Mus musculus Ras-related protein Rab-27A (Rab27a)

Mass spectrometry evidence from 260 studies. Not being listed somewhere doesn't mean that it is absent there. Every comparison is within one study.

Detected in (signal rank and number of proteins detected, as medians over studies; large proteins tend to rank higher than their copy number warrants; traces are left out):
pancreatic islets; no. 240 of 5500 (7 studies, 52 to 1200)
nucleus pulposus; no. 270 of 4300 (1 study)
forearm bone; no. 350 of 6400 (1 study)
calvaria; no. 320 of 4600 (1 study)
femur; no. 390 of 6200 (1 study)
Hoxb8-derived neutrophils; no. 320 of 3900 (1 study)
pelvis; no. 400 of 6100 (1 study)
MIN6 cells; no. 430 of 5600 (2 studies, 26 to 840)
peritoneal macrophages; no. 500 of 6800 (1 study)
blood basophils; no. 370 of 3700 (1 study)
γδT17 cells; no. 520 of 6100 (1 study)
bone marrow neutrophils; no. 460 of 3700 (4 studies, 110 to 720)
lung neutrophils; no. 510 of 4000 (2 studies, 370 to 640)
blood myeloid cells; no. 710 of 6000 (1 study)
intestinal crypt (Paneth cell-enriched); no. 290 of 1000 (1 study)
spinal cord macrophages; no. 980 of 8400 (1 study)
natural killer cells; no. 720 of 4600 (2 studies, 520 to 930)
hematopoietic progenitor cells; no. 870 of 6600 (1 study)
leukemia stem cells; no. 880 of 6100 (2 studies, 540 to 1200)
Paneth cells (Mus musculus with Salmonella enterica); no. 930 of 4600 (1 study)
cancer-associated fibroblasts; no. 1000 of 5500 (1 study)
bone marrow; no. 720 of 2600 (5 studies, 490 to 840)
gastric epithelial cells; no. 920 of 4400 (1 study)
T cells; no. 1100 of 6100 (3 studies, 800 to 2200)
mast cells; no. 1100 of 6600 (1 study)
AML cells; no. 1100 of 5600 (1 study)
Paneth cells; no. 1000 of 4600 (1 study)
neuroblastoma tumor; no. 1400 of 8200 (2 studies, 1200 to 1500)
bone marrow inflammatory monocytes; no. 1200 of 6700 (1 study)
cytotoxic T cells; no. 1200 of 6600 (5 studies, 980 to 1300)
bone marrow monocytes; no. 980 of 4100 (1 study)
peritoneal exudate cells; no. 1100 of 4700 (1 study)
pancreas; no. 1400 of 7000 (3 studies, 830 to 1700)
CD8+ T cells; no. 1400 of 6500 (15 studies, middle half 1100 to 2000)
MII oocytes; no. 1300 of 5200 (2 studies, 1000 to 1500)
late 2-cell embryo; no. 1300 of 5200 (2 studies, 1000 to 1600)
monocytic MDSCs; no. 790 of 1900 (1 study)
B16 cells; no. 1400 of 5600 (1 study)
thymus; no. 1700 of 7800 (3 studies, 1200 to 1800)
saliva; no. 1000 of 2700 (1 study)
peritoneal mast cells; no. 1300 of 4700 (1 study)
late 1-cell embryo; no. 1400 of 5200 (2 studies, 1200 to 1700)
intestinal smooth muscle; no. 610 of 960 (1 study)
lymph node T cells; no. 1700 of 7000 (1 study)
CD4+ T cells; no. 1700 of 6600 (8 studies, middle half 1200 to 2100)
full-grown oocytes; no. 1400 of 3800 (2 studies, 880 to 1800)
stomach; no. 1900 of 7700 (3 studies, 1200 to 2500)
intestinal villus; no. 710 of 1000 (1 study)
Hoxb8 progenitor cells; no. 1600 of 4800 (1 study)
activated splenocytes; no. 1600 of 5000 (1 study)
microglia; no. 1900 of 6300 (7 studies, 950 to 2600)
lineage-negative bone marrow cells; no. 1500 of 4000 (1 study)
submandibular gland; no. 1500 of 3900 (1 study)
lung; no. 1900 of 6000 (16 studies, middle half 1700 to 2500)
cultured microglia; no. 2000 of 7000 (1 study)
hypothalamus; no. 1900 of 6300 (5 studies, 1300 to 2900)
spleen; no. 2100 of 7000 (10 studies, middle half 2000 to 2500)
pancreatic epithelial cells; no. 1900 of 5400 (1 study)
cortical thymic epithelial cells; no. 1400 of 2900 (1 study)
oocytes and preimplantation embryos; no. 1300 of 2600 (1 study)
blood progenitor cells; no. 2400 of 8300 (1 study)
lacrimal gland; no. 1000 of 1500 (1 study)
alveolar type 2 cells; no. 1600 of 3700 (1 study)
synovial fluid; no. 1200 of 2000 (1 study)
intestinal epithelial cells; no. 2300 of 7300 (1 study)
thoracic aorta; no. 2400 of 7900 (1 study)
colon epithelium (Mus musculus with Citrobacter rodentium); no. 2200 of 6300 (1 study)
oocytes; no. 1700 of 3700 (3 studies, 1400 to 2800)
lung tumor; no. 2000 of 5000 (2 studies, 940 to 3100)
large intestine; no. 2400 of 7300 (1 study)
colon; no. 2000 of 4800 (7 studies, 1600 to 2600)
Hoxb8-FL cells; no. 1600 of 2600 (1 study)
small intestine epithelium; no. 2200 of 4900 (1 study)
liver sinusoidal endothelial cells; no. 2600 of 6500 (1 study)
sublingual gland; no. 2000 of 3900 (1 study)
naive CD8+ T cells; no. 2200 of 4700 (2 studies, 1700 to 2700)
fetal liver HSPCs; no. 1900 of 3300 (1 study)
preosteoclasts; no. 2400 of 5600 (1 study)
naive CD4+ T cells; no. 2000 of 3800 (3 studies, 1700 to 2600)
bone marrow-derived dendritic cells; no. 1900 of 3200 (1 study)
splenic red pulp macrophages; no. 2700 of 6400 (1 study)
Neuro-2a cells; no. 2800 of 7200 (2 studies, 2300 to 3400)
kidney; no. 2600 of 6000 (13 studies, middle half 2600 to 3300)
T-cell blasts; no. 2200 of 4100 (1 study)
morula; no. 2200 of 4300 (2 studies, 1900 to 2500)
aorta; no. 2300 of 4400 (3 studies, 1700 to 2400)
tendon; no. 2100 of 3600 (1 study)
ovary; no. 2700 of 5900 (1 study)
kidney glomerulus; no. 3300 of 8800 (1 study)
small cell lung cancer cells; no. 2700 of 5700 (1 study)
kidney tubules; no. 2900 of 6600 (1 study)
Th17 cells; no. 2400 of 4600 (2 studies, 1900 to 2900)
activated CD4+ T cells; no. 2500 of 4800 (1 study)
mini-oocytes; no. 2800 of 6000 (1 study)
NSC-34 cells; no. 2900 of 6300 (1 study)
jejunum; no. 3300 of 7600 (2 studies, 3000 to 3500)
colon epithelial cells; no. 3200 of 6800 (3 studies, 3200 to 3300)
glomerulus; no. 3100 of 6100 (3 studies, 1100 to 5800)
intestine; no. 3500 of 7800 (2 studies, 2900 to 4200)
glomeruli; no. 3900 of 9700 (1 study)
induced regulatory T cells; no. 2500 of 3800 (1 study)
embryonic stem cells; no. 3300 of 6600 (6 studies, 2100 to 4800)
pancreatic cancer organoids; no. 2900 of 5100 (1 study)
colon (Mus musculus with Citrobacter rodentium); no. 2800 of 4700 (1 study)
proximal colon; no. 3200 of 5900 (1 study)
Ba/F3 cells; no. 3000 of 5300 (2 studies, 2300 to 3700)
Th2 cells; no. 3500 of 7100 (1 study)
hippocampus; no. 3400 of 6600 (8 studies, middle half 2900 to 3600)
immortalized macrophages; no. 3000 of 4900 (1 study)
J774A.1 cells; no. 3300 of 5900 (1 study)
brain; no. 3600 of 7100 (12 studies, middle half 3200 to 4600)
liver endothelial cells; no. 2800 of 4100 (1 study)
B16-F10 cells; no. 3800 of 7400 (1 study)
small intestine; no. 3600 of 6900 (1 study)
cortex; no. 3600 of 6700 (1 study)
cerebellum; no. 3600 of 6600 (5 studies, 2800 to 3900)
activated B cells; no. 4000 of 7800 (2 studies, 3000 to 5000)
distal colon; no. 3500 of 6000 (1 study)
cardiomyocytes; no. 3500 of 5500 (1 study)
midbrain; no. 3400 of 5100 (1 study)
bEnd.3 cells; no. 3500 of 5300 (2 studies, 3200 to 3800)
ileum; no. 3800 of 6100 (1 study)
striatum; no. 4300 of 7800 (3 studies, 4100 to 5900)
retina; no. 4000 of 6800 (2 studies, 3400 to 4700)
bone marrow-derived macrophages; no. 4100 of 7100 (4 studies, 3600 to 5700)
liver; no. 4400 of 7800 (7 studies, 1800 to 5500)
B cells; no. 4200 of 7200 (2 studies, 4100 to 4300)
forebrain; no. 4500 of 7600 (1 study)
MutuDC cells; no. 4300 of 6400 (1 study)
testis; no. 5200 of 8600 (1 study)
pluripotent stem cells; no. 4800 of 7000 (1 study)
thalamus; no. 6100 of 8800 (1 study)

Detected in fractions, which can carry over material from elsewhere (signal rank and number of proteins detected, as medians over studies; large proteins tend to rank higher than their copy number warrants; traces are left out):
bone marrow, membranes; no. 230 of 8500 (1 study)
lung, nuclear extract; no. 520 of 7400 (1 study)
B16-F10 cells, extracellular vesicles; no. 340 of 1300 (1 study)
kidney, nuclear extract; no. 1300 of 7200 (1 study)
T-cell blasts, exosomes; no. 980 of 3500 (1 study)
bone marrow, cytoplasm; no. 1800 of 7300 (1 study)
brain microvessels, microvascular fragments; no. 2100 of 9100 (1 study)

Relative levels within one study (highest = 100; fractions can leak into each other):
kidney 100, brain 66, liver 25
intestinal crypt (Paneth cell-enriched) 100, intestinal smooth muscle 41, intestinal villus 32
lung 100, thymus 65, spleen 47, kidney 36
MII oocytes 100, late 1-cell embryo 93, 4-cell embryo 92, late 2-cell embryo 91, down to blastocyst 30
cultured microglia 100, microglia 59
cerebellum 100, cerebral cortex 38
bone marrow 100, stomach 70, lung 56, spleen 31, down to gonadal adipose tissue 7
fractions of neural stem cells: cytosol 100, whole 23, nucleus 10
fractions of 4T1 cells: motile vesicles 100, blebbisomes 60, large extracellular vesicles 44, small extracellular vesicles 39, down to 2800 g pellet 33

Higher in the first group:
anti-CD40 + IL-4 (40 h) vs naive, in B cells purified from lymph nodes of adult C57BL/6 mice: 2.5-fold (n=3)
anti-IgM (40 h) vs naive, in B cells purified from lymph nodes of adult C57BL/6 mice: 1.9-fold (n=3)
anti-IgM + anti-CD40 (40 h) vs naive, in B cells purified from lymph nodes of adult C57BL/6 mice: 1.9-fold (n=3)
anti-IgM + anti-CD40 + IL-4 (40 h) vs naive, in B cells purified from lymph nodes of adult C57BL/6 mice: 1.9-fold (n=3)
anti-IgM + IL-4 (40 h) vs naive, in B cells purified from lymph nodes of adult C57BL/6 mice: 1.7-fold (n=3)
quizartinib (24 h) vs untreated, in mouse Ba/F3 cells expressing FLT3-ITD with the insertion in the juxtamembrane domain: 1.5-fold (n=4)
CRM12 C. rodentium-attached cells (6 dpi) vs uninfected, in EpCAM+ colonic epithelial cells sorted from distal colon of C57BL/6 mice: 1.6-fold (n=3)
C. rodentium-attached vs non-attached cells, CRM12 infection at 6 dpi, in EpCAM+ colonic epithelial cells sorted from distal colon of C57BL/6 mice: 1.5-fold (n=3)
day 4 neutrophils vs day 0 progenitors, control cells, in neutrophils differentiated from mouse Hoxb8 cells for 4 days vs mouse Hoxb8 cell-derived progenitors, before differentiation: 7.1-fold (n=3)
differentiated enterocyte-like state (Wnt inhibition with IWP-2) vs crypt-like state (Wnt stimulation with CHIR99021), in mini-gut organoids grown from mouse Lgr5+ intestinal stem cells in Matrigel: 1.9-fold (n=3)
differentiated (Wnt inhibition, IWP-2) vs crypt-like (Wnt stimulation, CHIR99021), in mini-gut organoids grown in Matrigel from mouse Lgr5+ intestinal stem cells: 1.9-fold (n=3)
Foxn1 overexpression vs GFP control, both in hypoxia, in cultured mouse keratinocytes co-cultured with dermal fibroblasts: 2-fold
4 weeks vs 1 week of age, in kidney of C57BL/6J mice: 1.6-fold (n=10)
CCl4 vs olive oil control, in liver of male C57BL/6 mice: 1.4-fold (n=3)
monocytic MDSC vs TAM, in purified monocytic myeloid-derived suppressor cells differentiated ex vivo from bone marrow of C57BL/6 mice vs ex vivo differentiated bone marrow-derived myeloid cells of C57BL/6 mice cultured in B16F0-MCSF conditioned medium: 4.9-fold (n=3)
postnatal day 15 vs day 10, in oocytes isolated from mouse ovaries: 2-fold (n=6)
imiquimod with vehicle gel vs vehicle gel only, in back skin of adult mice: 1.8-fold (n=6)
activated (CD11a-positive) vs control (CD11a-negative) CD4+ T cells, in wild-type mice, in flow-sorted splenic CD4+ T cells from Plasmodium chabaudi-infected mice at day 6 of infection: 1.7-fold (n=3)
activated (CD11a-positive) vs control (CD11a-negative) CD4+ T cells, in P2rx7 knockout mice, in flow-sorted splenic CD4+ T cells from Plasmodium chabaudi-infected mice at day 6 of infection: 1.9-fold (n=3)
hypoxia vs normoxia, wild type, in murine T cells: 1.7-fold (n=4)
Pax6+/- mutant vs Pax6+/+ control, basal tears, in tears of adult female mice: 2-fold (n=5)

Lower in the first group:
Eif4a1 knockout vs wild type, in splenic B cells from Cd23-cre mice activated for 24 h on CD40L-expressing feeder cells with IL-4: 1.7-fold (n=3)
TLR9 ligand added vs none, in wild-type B cells stimulated with anti-IgM and anti-CD40, in splenic CD23+ B cells from mice, purified and stimulated in vitro: 1.5-fold (n=4)
TLR9 ligand added vs none, in Rock1 knockout B cells stimulated with anti-IgM and anti-CD40, in splenic CD23+ B cells from mice, purified and stimulated in vitro: 1.7-fold (n=4)
blastocyst vs full-grown oocyte, in blastocysts from C57BL/6J female x PWK/PhJ male mice, cultured in vitro from 8-cell embryos vs full-grown oocytes of C57BL/6J female mice: quantified only in Full-grown oocyte (n=2)
Compound 27 Elovl1 inhibitor (5 days) vs vehicle, in cytoplasmic fraction of bone marrow cells from INR leukemic mice co-cultured with bone marrow endothelial cells: 1.8-fold (n=3)
Compound 27 Elovl1 inhibitor (7 days) vs vehicle, in membrane fraction of bone marrow cells from INR leukemic mice co-cultured with bone marrow endothelial cells: 1.9-fold (n=3)
leukemia with heterozygous mutant IL7R vs control pro/pre-B cells, in sorted CD45-intermediate B220-intermediate IgM-negative pro- and pre-B cell precursors from bone marrow of mice: 1.7-fold (n=3)
Tmed10 knockout vs non-targeting control sgRNA, in anti-CD3-activated CD8 T cells from spleens of OT-I/Cas9 mice, expanded in culture: 1.6-fold (n=6)
2i + LIF medium vs serum + LIF medium, in 46C mouse embryonic stem cells: 3.4-fold (n=2)
120 h vs 0 h, in mouse embryonic stem cell-derived gastruloids: quantified only in 0 h (n=3)
EVs from cytokine-treated cells vs EVs from untreated cells, in small extracellular vesicles secreted by mouse MIN6 beta cells: quantified only in control EVs (n=3)
4F mini-oocytes (day 21) vs in vivo fully grown oocytes, in oocyte-like cells (mini-oocytes) induced in culture from mouse embryonic stem cells vs fully grown oocytes collected from ovaries of mice: 7-fold (n=3)
8F mini-oocytes (day 21) vs in vivo fully grown oocytes, in oocyte-like cells (mini-oocytes) induced in culture from mouse embryonic stem cells vs fully grown oocytes collected from ovaries of mice: 6.5-fold (n=3)
beta-cell Vps41 knockout vs floxed control, in pancreatic islets of female mice: 1.6-fold (n=3)
spared nerve injury vs sham surgery, 14 days after, in sciatic nerve of 4-week-old male mice: 1.5-fold (n=6)
cold (5 °C) vs thermoneutral (30 °C), 3 weeks, in subcutaneous white adipose tissue of male C57BL/6J mice: 2-fold (n=5)

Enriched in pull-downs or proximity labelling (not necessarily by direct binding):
FZD4-BioID pull-down vs GFP-BioID pull-down, in streptavidin pull-downs of V5-FZD4-BioID from mouse bEnd.3 brain endothelial cells vs streptavidin pull-downs of GFP-BioID from mouse bEnd.3 brain endothelial cells: 4.6-fold (n=2)
Anxa1-Cre APEX2 pull-down vs Cre-negative control, Lrrk2 G2019S vehicle, in streptavidin pull-downs of APEX2-biotinylated proteins from the substantia nigra pars compacta of adult mice with Anxa1-Cre-targeted dopamine neurons: 9-fold (n=3)

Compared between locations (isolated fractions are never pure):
MoVes vs small EVs, in extracellular vesicles from mouse 4T1 breast cancer cells: 2.8-fold higher (n=3)
MoVes vs large EVs, in extracellular vesicles from mouse 4T1 breast cancer cells: 2-fold higher (n=3)
cerebellum vs frontal cortex, in Mus musculus: 1.6-fold higher (n=8)
crypt region (Paneth cell-enriched) vs villi, in laser-capture microdissected regions of mouse small intestine: 3-fold higher (n=3)
crypt region (Paneth cell-enriched) vs smooth muscle, in laser-capture microdissected regions of mouse small intestine: 2.5-fold higher (n=3)
villi vs crypts, both pair-fed, in Mus musculus: 2-fold lower (n=7)
kidney vs brain, in Mus musculus: 1.5-fold higher (n=2)
kidney vs liver, ZT4, in Mus musculus nuclear extract: 2.6-fold higher (n=3)
lung vs kidney, in Mus musculus: 2.3-fold higher (n=3)
lung vs liver, ZT7, in Mus musculus nuclear extract: 7.7-fold higher (n=3)
lung vs liver, ZT10, in Mus musculus nuclear extract: 3.3-fold higher (n=3)
nucleus vs whole cell input, in mouse neural stem cells: 2.3-fold lower (n=4)
nucleus vs cytosol, in mouse neural stem cells: 9-fold lower (n=4)
pDC vs cDC1, in Mus musculus: 1.9-fold higher (n=4)
TIS vs parental cell lysate, in Mus musculus T-cell blasts: 4.6-fold higher (n=3)
exosomes vs parental cell lysate, in Mus musculus T-cell blasts: 3.5-fold higher (n=3)
CD8+ vs CD4+ T-cell blast lysate, in Mus musculus T-cell blasts: 1.8-fold higher (n=3)